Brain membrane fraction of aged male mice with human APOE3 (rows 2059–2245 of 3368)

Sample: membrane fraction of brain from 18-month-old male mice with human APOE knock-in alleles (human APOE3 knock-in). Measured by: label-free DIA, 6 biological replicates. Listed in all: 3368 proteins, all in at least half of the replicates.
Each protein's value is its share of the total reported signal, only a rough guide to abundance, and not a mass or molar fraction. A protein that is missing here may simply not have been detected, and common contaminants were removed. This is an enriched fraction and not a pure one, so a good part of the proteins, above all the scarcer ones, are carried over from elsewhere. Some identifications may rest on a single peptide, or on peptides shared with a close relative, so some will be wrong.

Strip1: 50 ppm, found in 3 of 6, known location: cytoplasm; Fhl1: 49 ppm, known location: cytoplasm and nucleus; Arhgap23: 49 ppm, found in 3 of 6; Idh1: 49 ppm, known location: cytoplasm and cytosol; M6pr: 49 ppm, known location: lysosome; Chrm4: 49 ppm, found in 5 of 6, known location: cell membrane and postsynaptic cell membrane; Ap1g1: 49 ppm, known location: Golgi and cytoplasmic vesicle; Arcn1: 49 ppm, known location: cytoplasm and Golgi; Sik3: 49 ppm, known location: cytoplasm; Pomgnt2: 49 ppm, known location: endoplasmic reticulum; Rab2b: 49 ppm, found in 3 of 6, known location: cell membrane and endoplasmic reticulum; Tapt1: 49 ppm, found in 3 of 6, known location: cytoplasm and cytoskeleton; Rgs20: 49 ppm, known location: membrane and nucleus; Dmac2l: 49 ppm, known location: mitochondrion; Txnl1: 49 ppm, known location: cytoplasm and nucleus; Nsfl1c: 49 ppm, known location: nucleus and Golgi; Pip4k2b: 49 ppm, known location: endoplasmic reticulum and cell membrane; Gsr: 49 ppm, known location: mitochondrion and cytoplasm; Fam98b: 49 ppm, known location: nucleus and cytoplasm; Gnb4: 49 ppm, found in 3 of 6; Cbx3: 49 ppm, known location: nucleus; Ech1: 49 ppm, known location: mitochondrion and peroxisome; Exoc5: 49 ppm, known location: cytoplasm and midbody; Nrn1: 49 ppm, known location: cell membrane and synapse; Mrps7: 49 ppm, found in 3 of 6, known location: mitochondrion; Dhrs7: 49 ppm, known location: endoplasmic reticulum; Sntb2: 48 ppm, known location: membrane and cytoplasmic vesicle.
Bbs1: 48 ppm, known location: cell projection and cilium membrane; Tmco1: 48 ppm, known location: endoplasmic reticulum and Golgi; Slc20a2: 48 ppm, known location: cell membrane and apical cell membrane; Appl1: 48 ppm, known location: early endosome membrane and nucleus; Znf207: 48 ppm, known location: nucleus and chromosome; Eml1: 48 ppm, known location: cytoplasm and perinuclear region; Cdh10: 48 ppm, known location: cell membrane; Ntrk3: 48 ppm, known location: membrane; Vps13a: 48 ppm, known location: mitochondrion and endoplasmic reticulum; Dynll1: 48 ppm, known location: cytoplasm and cytoskeleton; Mrps22: 48 ppm, known location: mitochondrion; Clybl: 48 ppm, known location: mitochondrion; Rcn2: 48 ppm, known location: endoplasmic reticulum; Tpm4: 48 ppm, known location: cytoplasm and cytoskeleton; Grpel1: 48 ppm, known location: mitochondrion; Trp53i11: 48 ppm, known location: membrane; Aldh9a1: 48 ppm, known location: cytoplasm and cytosol; Gabra3: 48 ppm, known location: postsynaptic cell membrane and cell membrane; Oxsm: 48 ppm, known location: mitochondrion; Celf1: 48 ppm, known location: nucleus and cytoplasm; Tdrkh: 48 ppm, known location: cytoplasm and mitochondrion; Sdcbp: 48 ppm, known location: cell junction and focal adhesion; Slc25a31: 48 ppm, found in 3 of 6, known location: mitochondrion and membrane; Pdpk1: 48 ppm, known location: cytoplasm and nucleus; Ipo7: 48 ppm, known location: cytoplasm and nucleus; Kcnd3: 48 ppm, found in 5 of 6, known location: cell membrane and sarcolemma; Nfs1: 48 ppm, known location: mitochondrion.
Glyr1: 48 ppm, known location: nucleus and chromosome; Wdr47: 48 ppm, known location: cytoplasm and cytoskeleton; Pakap: 47 ppm, known location: apical cell membrane; Dgkz: 47 ppm, known location: nucleus and cytoplasm; Pdcd10: 47 ppm, known location: cytoplasm and Golgi; Ehd1: 47 ppm, known location: recycling endosome membrane and early endosome membrane; Csnk2a2: 47 ppm, known location: nucleus and cytoplasm; Emc2: 47 ppm, known location: endoplasmic reticulum; Scn1b: 47 ppm, known location: cell membrane and perikaryon; Dip2a: 47 ppm, known location: cell membrane and mitochondrion; Rras2: 47 ppm, known location: cell membrane and Golgi; Cops8: 47 ppm, known location: cytoplasm and nucleus; Psmd2: 47 ppm; Prmt8: 47 ppm, known location: cell membrane; Krt8: 47 ppm, known location: cytoplasm and nucleus; Adpgk: 47 ppm, known location: secreted; Wnk2: 47 ppm, known location: cytoplasm and cell membrane; Hsdl2: 47 ppm, known location: peroxisome and mitochondrion; Hexa: 46 ppm, known location: lysosome; Nif3l1: 46 ppm, known location: cytoplasm and nucleus; Daam2: 46 ppm; Mrpl10: 46 ppm, known location: mitochondrion; Isca2: 46 ppm, known location: mitochondrion; Ckap4: 46 ppm, known location: endoplasmic reticulum and cell membrane; Pls1: 46 ppm, known location: cytoplasm and cell projection; Rbfox1: 46 ppm, known location: nucleus and cytoplasm; Ogfrl1: 46 ppm, found in 3 of 6.
Hspa12b: 46 ppm; Nadk2: 46 ppm, known location: mitochondrion; Pea15: 46 ppm, known location: cytoplasm; Mical3: 46 ppm, known location: cytoplasm and cell cortex; Crk: 46 ppm, known location: cytoplasm and cell membrane; Plcl2: 46 ppm, known location: cytoplasm; Lypla1: 46 ppm, known location: cytoplasm and cell membrane; Maip1: 46 ppm, known location: mitochondrion; Zdhhc5: 46 ppm, known location: cell membrane; Trpv2: 46 ppm, known location: cell membrane and cytoplasm; Cope: 45 ppm, known location: cytoplasm and Golgi; Pls3: 45 ppm, known location: cytoplasm; Arvcf: 45 ppm, known location: cell junction and adherens junction; Fmn2: 45 ppm, known location: cytoplasm and cytoskeleton; Txndc5: 45 ppm, known location: endoplasmic reticulum; Cul5: 45 ppm, known location: nucleus; Nolc1: 45 ppm, known location: nucleus and nucleolus; Sap18: 45 ppm, known location: nucleus and cytoplasm; Inf2: 45 ppm, known location: cytoplasm and perinuclear region; Akap12: 45 ppm, known location: cytoplasm and cytoskeleton; Lemd3: 45 ppm, known location: nucleus; Wdr48: 45 ppm, known location: nucleus and cytoplasm; Pcbp3: 45 ppm, known location: cytoplasm; Usp46: 45 ppm, found in 3 of 6, known location: cytoplasm; Kcnb1: 45 ppm, known location: cell membrane and perikaryon; Fahd1: 45 ppm, known location: mitochondrion and cytoplasm; Golt1b: 45 ppm, known location: Golgi.
Psmd7: 45 ppm; Cul3: 45 ppm, known location: nucleus and Golgi; Ndufaf4: 45 ppm, known location: mitochondrion and membrane; Adck1: 44 ppm, known location: mitochondrion; Rasgrf1: 44 ppm; Adgrb1: 44 ppm, known location: cell membrane and cell projection; Nlgn1: 44 ppm, known location: cell membrane and postsynaptic density; Enoph1: 44 ppm, known location: cytoplasm and nucleus; Rasgrf2: 44 ppm, known location: cytoplasm and cell membrane; Pgap1: 44 ppm, known location: endoplasmic reticulum; Mark1: 44 ppm, known location: cell membrane and cytoplasm; Ptgr3: 44 ppm, known location: peroxisome; Gfm1: 44 ppm, known location: mitochondrion; Ass1: 44 ppm, known location: cytoplasm and cytosol; Vgf: 44 ppm, known location: secreted and cytoplasmic vesicle; Akr1b8: 44 ppm, known location: cytoplasm; Exoc6b: 44 ppm; Mrps27: 44 ppm, known location: cytoplasm and mitochondrion; Calu: 44 ppm, known location: endoplasmic reticulum and Golgi; Lamtor5: 44 ppm, found in 3 of 6, known location: lysosome and cytoplasm; Tecpr1: 44 ppm, known location: cytoplasmic vesicle and autophagosome membrane; Sumo2: 44 ppm, known location: nucleus and pml body; Ppme1: 44 ppm; Slc39a12: 44 ppm, known location: membrane; Acyp1: 44 ppm; Btbd8: 44 ppm, known location: cell projection and axon; Nt5c: 44 ppm, known location: cytoplasm.
FAM120A: 44 ppm, known location: cytoplasm and cell membrane; Arhgef33: 44 ppm; Atp2a3: 43 ppm, known location: endoplasmic reticulum and sarcoplasmic reticulum membrane; Slc23a2: 43 ppm, known location: cell membrane; Rap1gap: 43 ppm, known location: Golgi; Ubxn6: 43 ppm, known location: cytoplasm and cytosol; Lpcat4: 43 ppm, known location: endoplasmic reticulum; Ndufaf3: 43 ppm, known location: nucleus and mitochondrion; Isca1: 43 ppm, known location: mitochondrion; Nubpl: 43 ppm, known location: mitochondrion; Nherf2: 43 ppm, known location: endomembrane system and nucleus; Brinp2: 43 ppm, known location: secreted; Ddah2: 43 ppm, known location: cytoplasm and mitochondrion; Ipo5: 43 ppm, known location: cytoplasm and nucleus; Ptk2b: 43 ppm, found in 3 of 6, known location: cytoplasm and perinuclear region; Pigk: 43 ppm, known location: endoplasmic reticulum; Eml2: 43 ppm, known location: cytoplasm and cytoskeleton; Kif21a: 43 ppm, known location: cytoplasm and cytoskeleton; Cpsf6: 43 ppm, known location: nucleus and nucleoplasm; Cstf2: 43 ppm, known location: nucleus; Tns1: 43 ppm, known location: cell surface and cell junction; Cystm1: 43 ppm, known location: membrane; Itpr2: 43 ppm, found in 3 of 6, known location: endoplasmic reticulum and cytoplasmic vesicle; Arl3: 43 ppm, known location: Golgi and cytoplasm; C2cd4c: 43 ppm; Cpm: 43 ppm, known location: cell membrane; G6pdx: 43 ppm, known location: cytoplasm and cytosol.
Ankrd63: 43 ppm; Vti1b: 42 ppm, known location: early endosome membrane and late endosome membrane; Eif5: 42 ppm, known location: cytoplasm; Ero1a: 42 ppm, known location: endoplasmic reticulum and Golgi; Fabp7: 42 ppm, known location: cytoplasm; Dhrs7b: 42 ppm, known location: endoplasmic reticulum; Mark3: 42 ppm, known location: cell membrane and cell projection; Glipr2: 42 ppm, known location: Golgi; Rab9b: 42 ppm, known location: cell membrane and cytoplasmic vesicle; Mpz: 42 ppm, known location: cell membrane; Hsd11b1: 42 ppm, known location: endoplasmic reticulum; Prickle2: 42 ppm, known location: nucleus; Actr10: 42 ppm, known location: cytoplasm and cytoskeleton; Coq3: 42 ppm, known location: mitochondrion; Slc7a11: 42 ppm, known location: cell membrane and cell projection; Taok2: 42 ppm, known location: cytoplasmic vesicle membrane and cytoplasm; Elp1: 42 ppm, known location: cytoplasm and nucleus; Cep170: 42 ppm, known location: cytoplasm and cytoskeleton; Tor1aip1: 42 ppm, known location: nucleus; Rbm25: 41 ppm, known location: nucleus and cytoplasm; Mprip: 41 ppm, known location: cytoplasm and cytoskeleton; Cops7a: 41 ppm, known location: cytoplasm and nucleus; Mrpl12: 41 ppm, known location: mitochondrion; Atox1: 41 ppm, found in 3 of 6; Arl1: 41 ppm, known location: Golgi and membrane.